Rhodotorula toruloides RHTO_01308 Carbohydrate esterase family 9 protein

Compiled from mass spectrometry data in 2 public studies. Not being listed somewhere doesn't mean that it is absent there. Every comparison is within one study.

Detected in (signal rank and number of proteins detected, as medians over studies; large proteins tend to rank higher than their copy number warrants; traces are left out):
- cultured cells [no. 1200 of 2800 (1 study)]

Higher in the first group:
- Rhodotorula toruloides CBS 14 cells grown in batch bioreactor cultures under nitrogen limitation | xylose vs glucose as sole carbon source | 2.2-fold (n=3)
- Rhodotorula toruloides cells grown on xylose in batch bioreactors | 168 h late stationary phase vs 48 h exponential phase | 3.1-fold (n=3)